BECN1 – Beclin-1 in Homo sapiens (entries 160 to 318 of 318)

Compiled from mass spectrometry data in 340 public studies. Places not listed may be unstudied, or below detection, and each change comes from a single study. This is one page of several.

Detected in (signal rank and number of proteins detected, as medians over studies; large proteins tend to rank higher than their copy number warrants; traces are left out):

• cardiac endothelial cells	#4500 of 8400 (1 study)
• U-937 cells	#3900 of 6400 (3 studies, 3200 to 4700)
• NCI-H1568 cells	#4200 of 7200 (1 study)
• EA.hy926 cells	#4400 of 7900 (2 studies, 4200 to 4500)
• SH-SY5Y cells	#4600 of 8600 (6 studies, 3300 to 5000)
• Jurkat cells	#4300 of 7500 (9 studies, middle half 3600 to 4800)
• NB1 cells	#4500 of 8300 (2 studies, 2200 to 6800)
• myocardium	#3800 of 6000 (1 study)
• Ewing sarcoma cells	#4200 of 7300 (1 study)
• HEL92.1.7 cells	#3800 of 5800 (1 study)
• TIG-3 cells	#4100 of 6700 (1 study)
• Ramos cells	#4100 of 6700 (2 studies, 3900 to 4200)
• K562 cells	#4300 of 7600 (10 studies, middle half 3500 to 5000)
• NALM-6 cells	#4500 of 8100 (1 study)
• Calu-3 cells (Homo sapiens with Severe acute respiratory syndrome coronavirus 2)	#4300 of 7400 (3 studies, 3800 to 5300)
• SW620 cells	#4100 of 6800 (3 studies, 3800 to 4200)
• SKM-1 cells	#3900 of 6000 (1 study)
• SUM159PT cells	#3900 of 6000 (4 studies, 3500 to 4600)
• IMR-90 cells	#4300 of 7500 (1 study)
• HCT116 cells	#4200 of 7000 (10 studies, middle half 3400 to 4800)
• blood outgrowth endothelial cells	#4600 of 8300 (1 study)
• NB4 cells	#3900 of 6000 (1 study)
• PLB-985 cells	#3900 of 5900 (1 study)
• aortic endothelial cells	#4700 of 8600 (1 study)
• luminal progenitor cells	#3900 of 5800 (1 study)
• HEK293 cells	#4600 of 8200 (11 studies, middle half 4100 to 4800)
• MCF-7 cells	#4500 of 7800 (11 studies, middle half 3900 to 4900)
• NCI-H929 cells	#4700 of 8500 (1 study)
• MDA-MB-231 cells	#4100 of 6400 (13 studies, middle half 4000 to 4200)
• KG-1a cells	#4000 of 6000 (1 study)
• cultured breast cell line	#4300 of 6900 (1 study)
• HFFF-TERT fibroblasts (Homo sapiens with Human betaherpesvirus 5)	#4300 of 7000 (2 studies, 4200 to 4400)
• HaCaT cells (Homo sapiens with Human alphaherpesvirus 1)	#4200 of 6600 (1 study)
• U-87 MG cells	#4400 of 7400 (1 study)
• RS4;11 cells	#3900 of 5800 (1 study)
• SW1990 cells	#4300 of 7000 (1 study)
• OPM-2 cells	#4700 of 8100 (1 study)
• lung endothelial cells	#4800 of 8500 (1 study)
• vertebra	#3900 of 5700 (1 study)
• HUVEC	#4800 of 8500 (3 studies, 3000 to 5200)
• NCI-H660 cells	#5100 of 9500 (1 study)
• COR-L24 cells	#4800 of 8500 (1 study)
• Ishikawa cells	#4300 of 6800 (1 study)
• pancreatic neuroendocrine neoplasm	#4400 of 7000 (1 study)
• KM12SM cells	#4300 of 6700 (1 study)
• induced pluripotent stem cells	#4600 of 7800 (5 studies, 4100 to 5700)
• HepG2 cells	#4700 of 7800 (9 studies, middle half 4500 to 5300)
• UT-7 cells	#4000 of 5900 (1 study)
• iPSC-derived cardiomyocytes	#4900 of 8600 (2 studies, 3700 to 6100)
• Huh7 cells (Homo sapiens with MERS coronavirus)	#4400 of 6900 (1 study)
• intestinal organoid monolayers (Homo sapiens with microbial community)	#4200 of 6300 (1 study)
• LX-2 cells	#4500 of 7300 (2 studies, 4000 to 5000)
• embryonic stem cells	#5000 of 9000 (3 studies, 2700 to 5300)
• liver endothelial cells	#4800 of 8400 (1 study)
• fibroblasts (Homo sapiens with human cytomegalovirus)	#4300 of 6600 (1 study)
• kidney endothelial cells	#4900 of 8500 (1 study)
• A549 cells (Homo sapiens with Simian adenovirus Y25 with Severe acute respiratory syndrome coronavirus 2)	#4300 of 6400 (1 study)
• hippocampal graft (Homo sapiens with Mus musculus)	#4700 of 7600 (1 study)
• H441 cells	#4700 of 7700 (2 studies)
• THP-1 macrophages (Homo sapiens with Vaccinia virus)	#4500 of 7200 (1 study)
• articular chondrocytes	#4500 of 7200 (1 study)
• microglia	#4600 of 7200 (1 study)
• kidney tubular epithelial cells	#5200 of 9200 (1 study)
• medulloblastoma	#4600 of 7200 (1 study)
• A375 cells	#4300 of 6200 (5 studies, 3500 to 4800)
• MOLT-4 cells	#4200 of 6100 (1 study)
• A431 cells	#4800 of 8000 (2 studies, 4700 to 4900)
• 1321N1 cells	#5600 of 11000 (1 study)
• brain endothelial cells	#5000 of 8500 (1 study)
• Calu-3 cells	#4700 of 7400 (2 studies, 4100 to 5300)
• LS1034 cells	#4800 of 7900 (1 study)
• midbrain organoids	#4300 of 6300 (1 study)
• iPSC-derived neuronal cells	#4800 of 7600 (1 study)
• glioblastoma cells	#5100 of 8700 (2 studies, 4700 to 5400)
• A549 cells (Homo sapiens with Influenza A virus)	#5100 of 8800 (2 studies, 4700 to 5500)
• LNCaP cells	#4400 of 6600 (3 studies, 3900 to 4800)
• RKO cells	#4600 of 7100 (4 studies, 2700 to 5000)
• skin organoid epidermis	#4600 of 7100 (1 study)
• MOLM-13 cells	#4800 of 7600 (2 studies, 3800 to 5800)
• LP-1 cells	#5000 of 8100 (1 study)
• H1299 cells	#4800 of 7500 (2 studies, 4500 to 5100)
• U2OS cells	#4800 of 7500 (6 studies, 2500 to 6400)
• breast	#4800 of 7300 (1 study)
• 22Rv1 cells	#4700 of 7000 (2 studies)
• HEK293 Flp-In cells	#5200 of 8400 (1 study)
• patient-derived tumoroids	#4600 of 6600 (1 study)
• HEK293T cells	#4900 of 7400 (10 studies, middle half 4300 to 5600)
• NCI-H1975 cells	#5100 of 7900 (1 study)
• NCI-H2030 cells	#5100 of 7900 (1 study)
• MelJuSo cells	#4700 of 6700 (1 study)
• KM12C cells	#4700 of 6800 (1 study)
• CD34+ hematopoietic stem/progenitor cells	#4800 of 7000 (1 study)
• colon organoids	#5000 of 7500 (1 study)
• liver sinusoidal endothelial cells	#4800 of 6800 (1 study)
• liver metastasis	#4800 of 7000 (1 study)
• prostate cancer organoids	#4900 of 7100 (1 study)
• Huh7 cells	#5300 of 8200 (5 studies, 4100 to 5900)
• DLD-1 cells	#5600 of 9300 (2 studies, 4700 to 6500)
• embryoid bodies	#5000 of 7200 (1 study)
• HaCaT cells	#5300 of 8400 (3 studies, 4000 to 6000)
• Flp-In T-REx 293 cells	#5300 of 8300 (1 study)
• Panc-1 cells	#5200 of 7800 (3 studies, 650 to 5300)
• PSN1 cells	#5500 of 8900 (1 study)
• ovarian tumor	#5600 of 8900 (1 study)
• cultured cancer cells	#5400 of 8300 (1 study)
• KYSE-270 cells	#5400 of 8300 (1 study)
• SK-MEL-147 cells	#5300 of 8000 (1 study)
• LM2 cells	#5100 of 7400 (1 study)
• iPSC-derived retinal pigment epithelium	#5200 of 7600 (1 study)
• BT-20 cells	#5400 of 8100 (1 study)
• neural stem cells	#5600 of 8400 (2 studies, 4400 to 6800)
• cerebral organoids	#5400 of 7800 (1 study)
• Merkel cell carcinoma xenograft tumor (Homo sapiens with Mus musculus)	#6300 of 11000 (1 study)
• induced neurons	#5300 of 7600 (3 studies, 3000 to 6300)
• SW1463 cells	#5700 of 8600 (1 study)
• BLM cells	#5400 of 7700 (1 study)
• HAP1 cells	#5800 of 8500 (3 studies, 4700 to 5900)
• T-REx-293 cells	#6200 of 8900 (1 study)

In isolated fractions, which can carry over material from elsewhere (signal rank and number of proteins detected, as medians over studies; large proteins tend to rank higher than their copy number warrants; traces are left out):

• K562 cells, lysosomes	#700 of 3700 (1 study)
• K562 cells, lysosomal insoluble fraction	#980 of 3600 (1 study)
• A549 cells, late endosomes (Homo sapiens with Influenza A virus)	#2000 of 7200 (1 study)

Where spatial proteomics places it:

• cytosol	NCI-H2009 cells, SGBS adipocytes, SGBS preadipocytes
• cytosol, including cytoskeleton	HCC827 cells, NCI-H322 cells
• nucleus	CFBE41o- cells

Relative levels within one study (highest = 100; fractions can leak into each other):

• Kupffer cells 100, liver sinusoidal endothelial cells 18, hepatic stellate cells 11, hepatocytes 7
• foreskin fibroblasts 100, induced pluripotent stem cells 59, embryoid bodies 41
• CCRF-SB cells 100, MN-60 cells 93, COG-LL-356h cells 89, COG-LL-394h cells 87, down to DND-41 cells 41
• TT cells 100, COR-L24 cells 79, KYSE-270 cells 45, SU.86.86 cells 26
• SNU-387 cells 100, PLC/PRF/5 cells 60, SNU-182 cells 53, PH5CH hepatocytes 44, down to HuH-6 cells 33
• AsPC-1 cells 100, MIA PaCa-2 cells 90, SW1990 cells 46, PANC-1 cells 24, down to HPAC cells 4
• SNU-387 cells 100, PH5CH-LTm cells 64, PLC/PRF/5 cells 61, PH5CM-LTb1 cells 56, down to Huh-6 cells 34

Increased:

• human Calu-3 cells; SARS-CoV-2 infection (24 h) vs mock: 1.3× (n=3)
• primary human coronary artery endothelial cells cultured for 7 days; 1% O2 vs 20% O2 for 7 days: 2.8× (n=5)
• human H9 embryonic stem cell-derived induced neurons at day 20 of differentiation; ATG12 knockout vs wild type: 1.3× (n=4)
• liver tissue from patients with hepatocellular carcinoma; hepatocellular carcinoma tumor vs adjacent non-tumor tissue: 1.7× (n=124)
• human MCF7 breast cancer cells; STARD7 shRNA knockdown vs control shRNA: 1.6× (n=3)
• human SW620 colorectal adenocarcinoma cells vs human SW480 colorectal adenocarcinoma cells; SW620 vs SW480 cells: 1.3× (n=3)

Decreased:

• primary B cells isolated from human peripheral blood and cultured; EBV infection (4 days) vs uninfected: 1.5× (n=3)
• primary B cells isolated from human peripheral blood and cultured; EBV infection (7 days) vs uninfected: 1.3× (n=3)
• primary B cells isolated from human peripheral blood and cultured; EBV infection (14 days) vs uninfected: 1.4× (n=3)
• primary B cells isolated from human peripheral blood and cultured; EBV infection (28 days) vs uninfected: 1.5× (n=3)
• embryoid bodies differentiated from human hi12 iPSCs vs human hi12 induced pluripotent stem cells; embryoid bodies vs iPSCs: 1.5× (n=3)
• human HEK293T cells; cysteine-free medium vs complete medium (24 h): 1.5× (n=4)
• human HMC3 microglial cells; narciclasine (24 h) vs DMSO: 1.6× (n=3)
• H9 human embryonic stem cells differentiating into induced neurons by NGN2 induction; day 4 vs day 0 of neuronal differentiation: 1.3× (n=2)
• human induced pluripotent stem cells 201B7 vs human dermal fibroblasts HDF1388 in culture; iPSC 201B7 vs parental dermal fibroblasts: 2.8× (n=3)
• human KOLF2.1J iPSCs differentiated into neurons in culture; day 7 of neuronal differentiation vs undifferentiated iPSCs: 2.7× (n=5)
• human KOLF2.1J iPSCs differentiated into neurons in culture; day 10 of neuronal differentiation vs undifferentiated iPSCs: 2× (n=5)
• human KOLF2.1J iPSCs differentiated into neurons in culture; day 21 of neuronal differentiation vs undifferentiated iPSCs: 2.6× (n=5)
• human Ff-I01 iPSCs differentiated into hepatocyte-like cells in 2D culture; day 7 of differentiation vs day 0 iPSCs: 1.4× (n=3)
• lysosomes isolated by Lyso-IP from human K562 CRISPRi cells (total lysosomal extract); ATP6V1E1 knockdown vs non-targeting control: 1.4× (n=3)

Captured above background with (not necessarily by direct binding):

• streptavidin pull-downs of APEX2-biotinylated proteins from human HEK293T cells; late endosome/lysosome APEX2 (LAMTOR1) vs cytosolic APEX2 (NES): 2.7× (n=3)

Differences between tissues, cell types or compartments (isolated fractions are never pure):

• Homo sapiens A549 cells; late vs early endosomes, infected without amphotericin B: 1.7× higher (n=3)
• Homo sapiens CD4+ T cells; nucleus vs cytosol, resting cells: 2.8× lower (n=3)
• Homo sapiens CD4+ T cells; membrane/organelle fraction vs cytosol, resting cells: 1.3× lower (n=3)
• Homo sapiens; fibroblasts vs iPSCs: 1.6× higher (n=3)
• Homo sapiens; HT-29 cells vs iPSCs: 1.4× higher (n=3)
• extracellular vesicles from human MDA-MB-231 breast cancer cells; MoVes vs small EVs: 1.7× lower (n=3)

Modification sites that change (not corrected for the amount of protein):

• S90 phosphorylation (Q14457): human ML-1 cells; 10% serum (10 min) vs untreated: 29× higher (n=4)